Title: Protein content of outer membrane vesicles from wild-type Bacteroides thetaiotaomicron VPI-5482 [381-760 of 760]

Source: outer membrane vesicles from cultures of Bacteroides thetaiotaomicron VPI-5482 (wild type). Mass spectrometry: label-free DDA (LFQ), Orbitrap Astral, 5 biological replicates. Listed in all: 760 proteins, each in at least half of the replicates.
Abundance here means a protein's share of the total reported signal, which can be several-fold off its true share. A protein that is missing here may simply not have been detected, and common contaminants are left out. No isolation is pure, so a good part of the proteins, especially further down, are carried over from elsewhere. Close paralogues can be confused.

BT_2904 SusD homolog [Q8A3Q0] — 140 ppm
BT_2195 SusD homolog [Q8A5P3] — 140 ppm
BT_3183 DUF4884 domain-containing protein [Q8A2X2] — 140 ppm, seen in 4 of 5
BT_4634 SusC homolog [Q89YU7] — 140 ppm
BT_1624 Putative arylsulfatase [Q8A7A1] — 140 ppm
BT_0739 OMP_b-brl_2 domain-containing protein [Q8A9S6] — 140 ppm
BT_3751 SusC homolog [Q8A1B5] — 140 ppm
BT_4295 Putative chitobiase [Q89ZT1] — 140 ppm
BT_0217 Nitroreductase-like protein [Q8AB93] — 140 ppm
BT_4163 FAS1 domain-containing protein [Q8A058] — 140 ppm
BT_0569 Putative acylhydrolase [Q8AA96] — 130 ppm
BT_1050 Coagulation factor 5/8 type, C-terminal [Q8A8W7] — 130 ppm
BT_4169 SusD homolog [Q8A052] — 130 ppm
BT_4167 FAS1 domain-containing protein [Q8A054] — 130 ppm
BT_4406 Putative secreted endoglycosidase [Q89ZH1] — 130 ppm
BT_0191 SusD homolog [Q8ABB9] — 130 ppm
BT_2317 Fimbrillin family protein [Q8A5C2] — 130 ppm
BT_0483 SusC homolog [Q8AAI1] — 130 ppm
BT_4633 SusD homolog [Q89YU8] — 130 ppm
BT_0066 Major outer membrane protein OmpA [Q8ABP4] — 130 ppm
BT_1737 Putative secreted protein [Q8A6Y8] — 130 ppm
BT_3105 BACON domain-containing protein [Q8A350] — 130 ppm
BT_4272 Peptidase M60 domain-containing protein [Q89ZU9] — 130 ppm
BT_4376 Lipopolysaccharide-assembly [Q89ZK1] — 130 ppm
BT_1826 MepB protein [Q8A6Q1] — 130 ppm
BT_4164 SusC homolog [Q8A057] — 120 ppm
BT_0573 Lipoprotein protein, putative [Q8AA92] — 120 ppm
BT_3129 Putative flagellar motor protein MotB [Q8A326] — 120 ppm
BT_4296 MscS mechanosensitive ion channel [Q89ZT0] — 120 ppm
BT_3630 Putative lipoprotein [Q8A1M9] — 120 ppm
BT_3964 Putative secretory protein [Q8A0Q7] — 120 ppm
BT_1047 SusD homolog [Q8A8X0] — 120 ppm
BT_2107 SusC homolog [Q8A5X9] — 120 ppm
BT_3436 Lipoprotein [Q8A270] — 120 ppm
BT_2663 Tetratricopeptide repeat family protein [Q8A4D6] — 120 ppm
BT_3280 SusD homolog [Q8A2M5] — 120 ppm
BT_0511 Lipoprotein [Q8AAF4] — 120 ppm
BT_0361 SusD homolog [Q8AAV3] — 120 ppm
BT_3088 SusE domain-containing protein [Q8A367] — 120 ppm
BT_0140 SusC homolog [Q8ABH0] — 120 ppm
BT_3953 SusD homolog [Q8A0R8] — 120 ppm
BT_4358 SusD homolog [Q89ZL9] — 110 ppm
BT_3505 SusC homolog [Q8A203] — 110 ppm
BT_0278 Concanavalin A-like lectin/glucanase [Q8AB33] — 110 ppm
BT_3473 DUF4973 domain-containing protein [Q8A233] — 110 ppm
BT_0142 Alpha-fucosidase-like protein [Q8ABG8] — 110 ppm
BT_1085 Putative lipoprotein [Q8A8T2] — 110 ppm, seen in 4 of 5
BT_0277 Coagulation factor 5/8 type, C-terminal [Q8AB34] — 110 ppm
BT_2949 Putative alpha-1,6-mannanase [Q8A3K5] — 110 ppm
BT_1691 Fructose-bisphosphate aldolase [Q8A734] — 110 ppm
BT_0143 Putative transmembrane protein [Q8ABG7] — 110 ppm
BT_4085 SusD homolog [Q8A0D6] — 100 ppm
BT_0449 Family 10 glycosylhydrolase [Q8AAL5] — 100 ppm
BT_3159 DUF5013 domain-containing protein [Q8A2Z6] — 100 ppm
BT_4089 SusD homolog [Q8A0D2] — 100 ppm
BT_3475 SusC homolog [Q8A231] — 100 ppm
BT_4411 DUF4627 domain-containing protein [Q89ZG6] — 100 ppm
BT_0440 SusD homolog [Q8AAM4] — 100 ppm
BT_3082 2,6-beta-D-fructofuranosidase [Q8A373] — 100 ppm
BT_0169 Putative endonuclease/exonuclease/phosphatase [Q8ABE1] — 100 ppm
BT_p548229 Fimbrillin family protein [Q8ABW9] — 100 ppm
BT_2141 Putative N-acetylmuramoyl-L-alanine amidase amiA [Q8A5U7] — 100 ppm
BT_4361 Tetratricopeptide repeat protein [Q89ZL6] — 100 ppm
BT_3157 SusD homolog [Q8A2Z8] — 99 ppm
BT_1927 Lipoprotein [Q8A6F7] — 99 ppm
BT_2059 Protein TonB [Q8A627] — 99 ppm
BT_1856 DUF4784_N domain-containing protein [Q8A6M1] — 99 ppm
BT_3104 Glug domain-containing protein [Q8A351] — 98 ppm
BT_1796 Carbohydrate-binding domain-containing protein [Q8A6T0] — 98 ppm
BT_1283 Putative patatin-like protein [Q8A891] — 98 ppm
BT_4472 DUF5020 family protein [Q89ZA5] — 98 ppm
BT_3464 Putative peptidase [Q8A242] — 98 ppm
BT_3296 SusD homolog [Q8A2K9] — 97 ppm
BT_1395 Flavodoxin [Q8A7X9] — 97 ppm
BT_2951 SusD homolog [Q8A3K3] — 96 ppm
BT_4471 SusD homolog [Q89ZA6] — 95 ppm
BT_0896 Putative patatin-like phospholipase [Q8A9B9] — 94 ppm
BT_2823 BACON domain-containing protein [Q8A3Y1] — 94 ppm
BT_p548218 DUF4493 domain-containing protein [Q8ABY0] — 93 ppm
BT_3495 SusD homolog [Q8A213] — 92 ppm
BT_3158 Galactose-binding-like protein [Q8A2Z7] — 92 ppm
BT_3567 Periplasmic beta-glucosidase [Q8A1U1] — 92 ppm
BT_3294 Putative alpha-glucosidase [Q8A2L1] — 92 ppm
BT_4086 DUF5004 domain-containing protein [Q8A0D5] — 91 ppm, seen in 4 of 5
BT_3913 DUF5034 domain-containing protein [Q8A0V8] — 91 ppm
BT_0064 DUF5003 domain-containing protein [Q8ABP6] — 90 ppm
BT_1695 Outer membrane efflux protein [Q8A730] — 89 ppm
BT_0237 Dipeptidyl-peptidase (EC 3.4.14.-) [Q8AB73] — 88 ppm
BT_1561 DUF4783 domain-containing protein [Q8A7G3] — 87 ppm
BT_4632 Putative galactose oxidase [Q89YU9] — 86 ppm
BT_3591 DUF4855 domain-containing protein [Q8A1R8] — 86 ppm
BT_2905 SusC homolog [Q8A3P9] — 86 ppm
BT_3087 Cycloisomaltooligosaccharide glucanotransferase [Q8A368] — 86 ppm
BT_0577 LysM-repeat protein [Q8AA88] — 85 ppm
BT_2461 SusC homolog [Q8A4Y6] — 85 ppm
BT_3089 SusD homolog [Q8A366] — 85 ppm
BT_0197 DUF2490 domain-containing protein [Q8ABB3] — 84 ppm
BT_1024 SusD homolog [Q8A8Z3] — 83 ppm
BT_3516 Arabinan endo-1,5-alpha-L-arabinosidase A [Q8A1Z2] — 83 ppm
BT_1115 Aldo/keto reductase [Q8A8Q2] — 82 ppm
BT_0703 Acyloxyacyl hydrolase [Q8A9W2] — 80 ppm
BT_0153 DUF4595 domain-containing protein [Q8ABF7] — 80 ppm
BT_0498 Calycin-like beta-barrel domain-containing protein [Q8AAG7] — 79 ppm, seen in 4 of 5
BT_1772 Glycosyltransferase WbsX [Q8A6V4] — 79 ppm
BT_4088 SusC homolog [Q8A0D3] — 79 ppm
BT_1359 Tetratricopeptide repeat family protein [Q8A815] — 79 ppm
BT_2824 Beta-glucanase [Q8A3Y0] — 78 ppm
BT_1683 SusC homolog [Q8A742] — 78 ppm
chonabc Chondroitin sulfate ABC exolyase [Q8A2I1] — 77 ppm, seen in 4 of 5
BT_4335 Outer membrane lipoprotein-sorting protein [Q89ZP1] — 76 ppm
BT_3035 Carboxy-terminal processing protease [Q8A3B9] — 76 ppm
BT_0324 DUF4252 domain-containing protein [Q8AAY8] — 75 ppm
BT_0276 Concanavalin A-like lectin/glucanase [Q8AB35] — 75 ppm
BT_1558 OMP_b-brl domain-containing protein [Q8A7G6] — 74 ppm
BT_0274 FAS1 domain-containing protein [Q8AB37] — 73 ppm
BT_p548219 OMP_b-brl domain-containing protein [Q8ABX9] — 73 ppm
BT_2193 Peptidase S26A, signal peptidase [Q8A5P5] — 72 ppm
BT_4080 Putative cell surface protein [Q8A0E1] — 71 ppm
BT_0029 SusC homolog [Q8ABT1] — 71 ppm
BT_1425 DUF541 domain-containing protein [Q8A7U9] — 71 ppm
BT_1803 MetA-pathway of phenol degradation [Q8A6S3] — 71 ppm
BT_2196 SusC homolog [Q8A5P2] — 71 ppm
BT_0275 DUF5124 domain-containing protein [Q8AB36] — 71 ppm
BT_4317 Putative lipoprotein protein [Q89ZQ9] — 70 ppm
BT_3045 SusD homolog [Q8A3A9] — 70 ppm
BT_0344 DUF4129 domain-containing protein [Q8AAW8] — 69 ppm
BT_2695 FecR domain-containing protein [Q8A4A8] — 69 ppm
BT_2902 DUF5000 domain-containing protein [Q8A3Q2] — 68 ppm
BT_1456 Thioredoxin (TRX) [Q8A7R8] — 68 ppm
BT_4170 Putative pectate lyase L [Q8A051] — 67 ppm
BT_0152 Acetyl esterase (Acetylxylosidase) [Q8ABF8] — 65 ppm, seen in 4 of 5
BT_0867 SusC homolog [Q8A9E8] — 64 ppm
BT_3784 Putative alpha-1,2-mannosidase [Q8A182] — 63 ppm
BT_2997 DUF4136 domain-containing protein [Q8A3F7] — 62 ppm
fusA Elongation factor G [Q8A474] — 62 ppm
BT_2570 Glutamate decarboxylase (EC 4.1.1.15) [Q8A4M9] — 62 ppm
BT_1874 SusD homolog [Q8A6K7] — 61 ppm, seen in 3 of 5
BT_4112 Putative Fibronectin [Q8A0A9] — 61 ppm
BT_3295 DUF4973 domain-containing protein [Q8A2L0] — 61 ppm
BT_0960 Putative TonB-dependent outer membrane receptor [Q8A957] — 60 ppm
BT_2559 SusD homolog [Q8A4P0] — 60 ppm
BT_0211 Leucine-rich repeat protein [Q8AB99] — 60 ppm
pgk Phosphoglycerate kinase [Q8A753] — 59 ppm, seen in 4 of 5
BT_3298 IPT/TIG domain-containing protein [Q8A2K7] — 58 ppm
BT_2548 Leucine aminopeptidase [Q8A4P9] — 58 ppm
BT_4193 Dipeptidyl peptidase IV [Q8A028] — 58 ppm
BT_4708 SusD homolog [Q89YM3] — 58 ppm
BT_3044 DUF4361 domain-containing protein [Q8A3B0] — 57 ppm
BT_4114 SusC homolog [Q8A0A7] — 57 ppm
BT_1771 Putative cell surface protein [Q8A6V5] — 56 ppm
BT_1414 Alginate_exp domain-containing protein [Q8A7W0] — 55 ppm
rpoC DNA-directed RNA polymerase subunit beta' [Q8A470] — 55 ppm, seen in 3 of 5
BT_2498 Putative outer membrane efflux protein [Q8A4U9] — 55 ppm
BT_4171 DUF4923 domain-containing protein [Q8A050] — 55 ppm
BT_0209 DUF5003 domain-containing protein [Q8ABA1] — 55 ppm
BT_1789 Aminopeptidase [Q8A6T7] — 55 ppm
BT_3504 IPT/TIG domain-containing protein [Q8A204] — 55 ppm
BT_0370 Galactokinase [Q8AAU4] — 54 ppm, seen in 3 of 5
BT_3649 Putative modulator of DNA gyrase [Q8A1L2] — 54 ppm
BT_4263 Glyceraldehyde-3-phosphate dehydrogenase (EC 1.2.1.-) [Q89ZV8] — 54 ppm
rpsP Small ribosomal subunit protein bS16 [Q9RQ15] — 52 ppm
BT_2109 Galactose-binding-like protein [Q8A5X7] — 52 ppm
BT_3999 Membrane-bound lytic murein transglycosylase D presursor [Q8A0M2] — 52 ppm
BT_3175 SusD homolog [Q8A2Y0] — 52 ppm, seen in 3 of 5
BT_4087 DUF4961 domain-containing protein [Q8A0D4] — 51 ppm
BT_4243 Glycosyl hydrolase family 109 protein 1 [Q89ZX8] — 51 ppm
BT_4407 Concanavalin A-like lectin/glucanase [Q89ZH0] — 51 ppm, seen in 4 of 5
BT_2919 SusD homolog [Q8A3N5] — 50 ppm
BT_3671 SusD homolog [Q8A1J0] — 50 ppm
BT_1871 Retaining alpha-galactosidase [Q8A6L0] — 50 ppm
kduI2 4-deoxy-L-threo-5-hexosulose-uronate ketol-isomerase 2 [Q8A0B5] — 50 ppm
BT_3026 Glycosylhydrolase, putative xylanase [Q8A3C8] — 50 ppm
BT_4405 SusD homolog [Q89ZH2] — 49 ppm
BT_3846 Peptidyl-prolyl cis-trans isomerase [Q8A125] — 49 ppm
BT_3234 Exported protein [Q8A2S1] — 49 ppm
BT_4320 Putative zinc protease [Q89ZQ6] — 48 ppm
susG Alpha-amylase SusG [Q8A1G3] — 48 ppm
BT_3793 Lipoprotein [Q8A173] — 48 ppm, seen in 4 of 5
BT_3781 Metal-independent alpha-mannosidase [Q8A185] — 47 ppm
BT_2893 SusD homolog [Q8A3R1] — 47 ppm
BT_0173 GGGtGRT protein [Q8ABD7] — 47 ppm
BT_0271 DUF5007 domain-containing protein [Q8AB40] — 46 ppm
BT_1873 Endo-arabinase [Q8A6K8] — 46 ppm
groEL Chaperonin GroEL [Q8A6P8] — 45 ppm
BT_1452 Putative outer membrane protein [Q8A7S2] — 45 ppm
BT_4122 SusD homolog [Q8A099] — 45 ppm
BT_0362 SusC homolog [Q8AAV2] — 44 ppm
BT_1025 SusC homolog [Q8A8Z2] — 44 ppm
BT_4134 SusD homolog [Q8A087] — 44 ppm
BT_4090 SusC homolog [Q8A0D1] — 44 ppm
BT_2013 Putative phosphohydrolase [Q8A673] — 44 ppm
BT_4056 Lipoprotein [Q8A0G5] — 43 ppm
BT_2965 DUF4998 domain-containing protein [Q8A3I9] — 42 ppm
BT_1162 Putative outer membrane protein [Q8A8K5] — 42 ppm
rplS Large ribosomal subunit protein bL19 [Q8A4V8] — 42 ppm
BT_2861 Putative outer membrane protein [Q8A3U3] — 42 ppm
BT_3965 Putative alpha-1,2-mannosidase [Q8A0Q6] — 42 ppm, seen in 3 of 5
BT_2217 Inhibitor_I69 domain-containing protein [Q8A5M1] — 42 ppm
BT_4345 30S ribosomal protein S1 [Q89ZN2] — 41 ppm
BT_2125 Putative lipoprotein [Q8A5W1] — 40 ppm, seen in 4 of 5
rplO Large ribosomal subunit protein uL15 [Q8A495] — 40 ppm
BT_1883 Putative alpha-1,6-mannanase [Q8A6J8] — 40 ppm
BT_0747 Putative phosphatidylinositol-4-phosphate 5-kinase [Q8A9R8] — 40 ppm
BT_3665 Alpha-L-fucosidase [Q8A1J6] — 39 ppm
BT_2165 Two-component system response regulator [Q8A5S3] — 39 ppm
BT_2436 Putative secreted tripeptidyl aminopeptidase [Q8A511] — 39 ppm
BT_0272 SusC homolog [Q8AB39] — 39 ppm
BT_1314 Dipeptidyl-peptidase VI [Q8A860] — 39 ppm
BT_3897 Putative thiol:disulfide interchange protein DsbE [Q8A0X4] — 39 ppm, seen in 4 of 5
BT_0150 Putative ferric aerobactin receptor [Q8ABG0] — 39 ppm
BT_1284 Putative endo-beta-N-acetylglucosaminidase F1 (Mannosyl-glycoprotein endo-beta-N-acetyl-glucosaminidase F1) [Q8A890] — 38 ppm
BT_1281 SusD homolog [Q8A893] — 38 ppm
rpmI Large ribosomal subunit protein bL35 [Q8AAP0] — 38 ppm, seen in 4 of 5
BT_1373 Ferritin (EC 1.16.3.2) [Q8A801] — 38 ppm, seen in 4 of 5
BT_4470 SusC homolog [Q89ZA7] — 37 ppm
BT_0236 Dipeptidyl-peptidase (EC 3.4.14.-) [Q8AB74] — 37 ppm
BT_2272 Chromosome partition protein Smc [Q8A5G7] — 37 ppm
BT_3952 SusC homolog [Q8A0R9] — 36 ppm
BT_1851 TPR-repeat-containing protein [Q8A6M6] — 36 ppm
BT_0365 Concanavalin A-like lectin/glucanase [Q8AAU9] — 36 ppm
BT_3024 SusC homolog [Q8A3D0] — 35 ppm
BT_2903 Galactose-binding like protein [Q8A3Q1] — 35 ppm
BT_3496 DUF4973 domain-containing protein [Q8A212] — 35 ppm, seen in 4 of 5
BT_3476 IPT/TIG domain-containing protein [Q8A230] — 35 ppm, seen in 4 of 5
BT_4695 Outer membrane efflux protein [Q89YN6] — 35 ppm
BT_0846 DUF5640 domain-containing protein [Q8A9G9] — 34 ppm
BT_1028 SusD homolog [Q8A8Y9] — 34 ppm
asnS Asparagine--tRNA ligase [Q8A0Z8] — 34 ppm, seen in 3 of 5
BT_4709 Glycoside hydrolase family 18 [Q89YM2] — 34 ppm
BT_4456 Putative electron transport protein [Q89ZC1] — 33 ppm
BT_3494 SusC homolog [Q8A214] — 32 ppm
BT_2620 Alpha-glucosidase [Q8A4H9] — 32 ppm
cysS Cysteine--tRNA ligase [Q8A2F4] — 32 ppm, seen in 3 of 5
BT_2110 Putative chitobiase [Q8A5X6] — 32 ppm, seen in 4 of 5
BT_1182 Polysaccharide deacetylase [Q8A8I5] — 31 ppm
BT_0257 Xanthan lyase [Q8AB54] — 31 ppm
BT_3574 OMP_b-brl domain-containing protein [Q8A1T4] — 31 ppm, seen in 4 of 5
BT_4404 SusC homolog [Q89ZH3] — 31 ppm
BT_4710 Concanavalin A-like lectin/glucanase [Q89YM1] — 31 ppm
BT_2676a DUF4377 domain-containing protein [E7MCA6] — 31 ppm
BT_1934 Cyclin-like protein [Q8A6F0] — 30 ppm, seen in 3 of 5
BT_3648 Putative modulator of DNA gyrase [Q8A1L3] — 30 ppm
BT_3323 DUF4348 domain-containing protein [Q8A2I2] — 30 ppm
BT_2920 SusC homolog [Q8A3N4] — 29 ppm
pckA Phosphoenolpyruvate carboxykinase (ATP) [Q8A414] — 29 ppm, seen in 3 of 5
BT_2917 DUF4998 domain-containing protein [Q8A3N7] — 29 ppm
BT_0678 Cation efflux system protein czcC [Q8A9Y7] — 29 ppm
BT_3930 SPOR domain-containing protein [Q8A0U1] — 29 ppm
BT_2894 SusC homolog [Q8A3R0] — 29 ppm
BT_4000 DUF5683 domain-containing protein [Q8A0M1] — 28 ppm, seen in 3 of 5
BT_3470 Putative dehydrogenase [Q8A236] — 28 ppm
BT_3120 MAC/Perforin domain protein [Q8A335] — 28 ppm, seen in 4 of 5
BT_4605 BIG2 domain-containing protein [Q89YX5] — 28 ppm
BT_0241 DUF3244 domain-containing protein [Q8AB70] — 27 ppm, seen in 3 of 5
BT_2621 Putative O-antigen related protein [Q8A4H8] — 27 ppm
BT_2499 Peptide methionine sulfoxide reductase MsrB (EC 1.8.4.12) (Peptide-methionine (R)-S-oxide reductase)] [Q8A4U8] — 27 ppm
BT_0270 FAS1 domain-containing protein [Q8AB41] — 26 ppm, seen in 4 of 5
BT_1682 SusD homolog [Q8A743] — 25 ppm
BT_2393 SusC homolog [Q8A549] — 25 ppm, seen in 4 of 5
BT_3047 NHL repeat containing protein [Q8A3A7] — 25 ppm
BT_2086 Choloylglycine hydrolase [Q8A600] — 25 ppm, seen in 4 of 5
BT_2966 Galactose-binding like protein [Q8A3I8] — 25 ppm
BT_3014 Putative chitobiase [Q8A3E0] — 24 ppm
BT_2504 DUF4476 domain-containing protein [Q8A4U3] — 24 ppm, seen in 3 of 5
BT_0174 NifU homolog involved in Fe-S cluster formation [Q8ABD6] — 24 ppm, seen in 3 of 5
BT_1775 Galactose-binding-like protein [Q8A6V1] — 24 ppm, seen in 4 of 5
BT_4299 Putative cell surface protein [Q89ZS7] — 24 ppm
BT_4436 Bacterial Ig-like, group 2 [Q89ZE1] — 24 ppm, seen in 4 of 5
BT_0591 DUF3078 domain-containing protein [Q8AA74] — 24 ppm
BT_2460 SusD homolog [Q8A4Y7] — 24 ppm, seen in 4 of 5
BT_3279 SusC homolog [Q8A2M6] — 23 ppm
BT_0268 SusC homolog [Q8AB43] — 23 ppm
BT_2156 Putative sugar phosphate isomerase/epimerase [Q8A5T2] — 23 ppm
BT_1233 DUF3845 domain-containing protein [Q8A8D4] — 22 ppm
BT_3012 SusC homolog [Q8A3E2] — 22 ppm
BT_0363 SusD homolog [Q8AAV1] — 21 ppm, seen in 4 of 5
rpsQ1 Small ribosomal subunit protein uS17A [Q8A485] — 21 ppm, seen in 4 of 5
BT_3955 HmuY protein [Q8A0R6] — 21 ppm
BT_3771 3-oxoacyl-[acyl-carrier-protein] reductase (EC 1.1.1.100) [Q8A195] — 21 ppm, seen in 4 of 5
BT_2659 DUF3868 domain-containing protein [Q8A4E0] — 21 ppm, seen in 4 of 5
rpsH Small ribosomal subunit protein uS8 [Q8A490] — 21 ppm, seen in 4 of 5
BT_3342 DUF3108 domain-containing protein [Q8A2G3] — 21 ppm
BT_4507 Beta-lactamase [Q89Z70] — 21 ppm, seen in 4 of 5
BT_4711 F5/8 type C domain-containing protein [Q89YM0] — 20 ppm, seen in 3 of 5
rpsL Small ribosomal subunit protein uS12 [Q8A472] — 20 ppm, seen in 4 of 5
BT_3492 IPT/TIG domain-containing protein [Q8A216] — 19 ppm
BT_1620 SusD homolog [Q8A7A5] — 19 ppm, seen in 4 of 5
BT_3885 Putative phosphohydrolase, Icc family [Q8A0Y6] — 19 ppm, seen in 4 of 5
rplN Large ribosomal subunit protein uL14 [Q8A486] — 18 ppm, seen in 3 of 5
pfp Pyrophosphate--fructose 6-phosphate 1-phosphotransferase [Q8AB05] — 18 ppm
rpsJ Small ribosomal subunit protein uS10 [Q8A475] — 18 ppm
BT_0207 SusD homolog [Q8ABA3] — 18 ppm, seen in 4 of 5
BT_3782 Glycoside hydrolase family 73 [Q8A184] — 18 ppm
rpsR Small ribosomal subunit protein bS18 [Q8A5S6] — 18 ppm, seen in 4 of 5
BT_0627 Probable transcriptional regulatory protein BT_0627 [Q8AA38] — 17 ppm, seen in 4 of 5
BT_3914 OMP_b-brl_2 domain-containing protein [Q8A0V7] — 17 ppm, seen in 3 of 5
BT_0883 zf-RING_7 domain-containing protein [Q8A9D2] — 17 ppm
rpsM Small ribosomal subunit protein uS13 [Q8A499] — 17 ppm
BT_3780 Putative glycosidase, PH117-related [Q8A186] — 17 ppm, seen in 3 of 5
BT_4707 SusC homolog [Q89YM4] — 17 ppm
BT_0954 Putative outer membrane protein [Q8A963] — 17 ppm, seen in 3 of 5
BT_1280 SusC homolog [Q8A894] — 16 ppm, seen in 4 of 5
BT_0568 DUF4919 domain-containing protein [Q8AA97] — 16 ppm, seen in 4 of 5
BT_3493 Putative outer membrane protein, probably involved in nutrient binding [Q8A215] — 16 ppm, seen in 3 of 5
BT_3079 CotH protein [Q8A376] — 15 ppm, seen in 4 of 5
BT_3685 Beta-glucanase [Q8A1H6] — 15 ppm, seen in 4 of 5
BT_2918 DUF4959 domain-containing protein [Q8A3N6] — 14 ppm, seen in 4 of 5
BT_2655 DUF4906 domain-containing protein [Q8A4E4] — 14 ppm, seen in 4 of 5
infC Translation initiation factor IF-3 [Q8AAP1] — 14 ppm
pyrG CTP synthase [Q8AA75] — 13 ppm, seen in 4 of 5
BT_3347 Quinoprotein amine dehydrogenase [Q8A2F8] — 13 ppm, seen in 4 of 5
BT_3178 Beta-hexosaminidase [Q89ZI3] — 13 ppm, seen in 3 of 5
BT_2896 NHL repeat protein [Q8A3Q8] — 12 ppm, seen in 4 of 5
BT_2530 IPT/TIG domain-containing protein [Q8A4R7] — 12 ppm, seen in 4 of 5
BT_2564 AhpC/TSA family protein [Q8A4N5] — 12 ppm, seen in 3 of 5
BT_3670 SusC homolog [Q8A1J1] — 12 ppm
BT_0865 Putative chitobiase [Q8A9F0] — 12 ppm, seen in 4 of 5
BT_1847 Transcriptional regulator, AraC/XylS family [Q8A6N0] — 12 ppm
rpsS Small ribosomal subunit protein uS19 [Q8A480] — 12 ppm
BT_4391 Putative metalloendopeptidase [Q89ZI6] — 11 ppm
BT_1324 Phosphate-binding protein [Q8A850] — 11 ppm, seen in 4 of 5
BT_3845 Inosine-5'-monophosphate dehydrogenase (IMP dehydrogenase) (IMPD) (IMPDH) (EC 1.1.1.205) [Q8A126] — 11 ppm
BT_2629 Putative alpha-1,2-mannosidase [Q8A4H0] — 11 ppm, seen in 3 of 5
BT_3486 N-acetylgalactosamine-6-sulfatase [Q8A222] — 11 ppm, seen in 3 of 5
rpsD Small ribosomal subunit protein uS4 [Q8A4A1] — 10 ppm, seen in 3 of 5
rplT Large ribosomal subunit protein bL20 [Q8AAN9] — 9.7 ppm, seen in 4 of 5
BT_4120 Fibronectin, type III [Q8A0A1] — 9.2 ppm, seen in 4 of 5
BT_p548221 PepSY_like domain-containing protein [Q8ABX7] — 9 ppm, seen in 3 of 5
BT_2560 SusC homolog [Q8A4N9] — 8.8 ppm
BT_3857 Flavodoxin-like protein [Q8A114] — 8.7 ppm
BT_1029 SusC homolog [Q8A8Y8] — 8.4 ppm
rpsG Small ribosomal subunit protein uS7 [Q8A473] — 7.7 ppm, seen in 4 of 5
rpsE Small ribosomal subunit protein uS5 [Q8A493] — 7.7 ppm, seen in 4 of 5
rplC Large ribosomal subunit protein uL3 [Q8A476] — 7 ppm
BT_4738 Formate acetyltransferase (EC 2.3.1.54) (Pyruvate formate-lyase) [Q89YJ3] — 6.8 ppm, seen in 4 of 5
BT_3875 50S ribosomal protein L13 [Q8A0Z6] — 6.6 ppm, seen in 3 of 5
ileS Isoleucine--tRNA ligase [Q8A9K9] — 6.1 ppm, seen in 3 of 5
BT_0210 Leucine-rich repeat protein [Q8ABA0] — 6 ppm
rplQ Large ribosomal subunit protein bL17 [Q8A4A3] — 6 ppm, seen in 4 of 5
BT_1747 Pyruvate-flavodoxin oxidoreductase [Q8A6X8] — 5.8 ppm
BT_2070 Citrate synthase [Q8A616] — 5.7 ppm
BT_3346 SusC homolog [Q8A2F9] — 5 ppm
BT_3708 Alkaline phosphatase III [Q8A1F8] — 5 ppm, seen in 4 of 5
rplA Large ribosomal subunit protein uL1 [Q8A466] — 5 ppm, seen in 3 of 5
htpG Chaperone protein HtpG [Q8A9B8] — 4.8 ppm, seen in 4 of 5
rpoA DNA-directed RNA polymerase subunit alpha [Q8A4A2] — 4.8 ppm, seen in 4 of 5
rplD Large ribosomal subunit protein uL4 [Q8A477] — 4.6 ppm, seen in 4 of 5
rplV Large ribosomal subunit protein uL22 [Q8A481] — 4.5 ppm, seen in 4 of 5
BT_4357 SusC homolog [Q89ZM0] — 4.3 ppm, seen in 4 of 5
BT_0910 Magnesium chelatase, subunit I [Q8A9A5] — 4.2 ppm
rpsB Small ribosomal subunit protein uS2 [Q8A0Z4] — 3.9 ppm
BT_3566 Glycoamylase-like domain-containing protein [Q8A1U2] — 3.8 ppm, seen in 4 of 5
BT_1499 DNA-binding protein HU [Q8A7M5] — 3.6 ppm, seen in 3 of 5
dnaK Chaperone protein DnaK [Q89YW6] — 3.6 ppm
BT_1875 SusC homolog [Q8A6K6] — 3.4 ppm, seen in 3 of 5
BT_1686 Propionyl-CoA carboxylase beta chain [Q8A739] — 3.2 ppm, seen in 3 of 5
tsf Elongation factor Ts [Q8A0Z3] — 3 ppm, seen in 3 of 5
BT_3783 Putative endonuclease/exonuclease/phosphatase family protein [Q8A183] — 2.7 ppm, seen in 3 of 5
BT_1292 Thiol:disulfide interchange protein [Q8A882] — 2.5 ppm, seen in 3 of 5
BT_2977 Peptidyl-prolyl cis-trans isomerase (EC 5.2.1.8) [Q8A3H7] — 2.1 ppm
rplF Large ribosomal subunit protein uL6 [Q8A491] — 1.8 ppm, seen in 4 of 5
rny Ribonuclease Y [Q89ZG0] — 1.8 ppm, seen in 4 of 5
rpsC Small ribosomal subunit protein uS3 [Q8A482] — 1.7 ppm, seen in 4 of 5
BT_3872 Pseudouridine synthase (EC 5.4.99.-) [Q8A0Z9] — 1.6 ppm
BT_2158 Putative dehydrogenase [Q8A5T0] — 1.5 ppm, seen in 4 of 5
nqrA Na(+)-translocating NADH-quinone reductase subunit A [Q8A8K7] — 1.5 ppm
clpB Chaperone protein ClpB [Q89YY3] — 1.2 ppm, seen in 4 of 5
BT_1356 Putative capsule polysaccharide export protein [Q8A818] — 1.1 ppm, seen in 4 of 5
BT_3337 Outer membrane protein oprM, multidrug resistance protein [Q8A2G8] — 1.1 ppm, seen in 3 of 5
BT_0206 SusC homolog [Q8ABA4] — 1 ppm
BT_3027 T2SS-T3SS_pil_N domain-containing protein [Q8A3C7] — 0.94 ppm, seen in 4 of 5
BT_3345 SusD homolog [Q8A2G0] — 0.93 ppm, seen in 4 of 5
BT_1601 Signal recognition particle protein (Fifty-four homolog) [Q8A7C3] — 0.85 ppm, seen in 4 of 5
rpoB DNA-directed RNA polymerase subunit beta [Q8A469] — 0.8 ppm, seen in 4 of 5
rplB Large ribosomal subunit protein uL2 [Q8A479] — 0.61 ppm, seen in 3 of 5
BT_4259 Carboxy-terminal processing protease [Q89ZW2] — 0.59 ppm, seen in 3 of 5
BT_0312 2-oxoisovalerate dehydrogenase beta subunit [Q8AB00] — 0.56 ppm, seen in 3 of 5
BT_4371 Peptidyl-prolyl cis-trans isomerase [Q89ZK6] — 0.24 ppm, seen in 3 of 5
BT_1998 Anaerobic ribonucleoside-triphosphate reductase [Q8A688] — 0.17 ppm, seen in 3 of 5
BT_3054 Succinate dehydrogenase flavoprotein subunit [Q8A3A0] — 0.1 ppm, seen in 3 of 5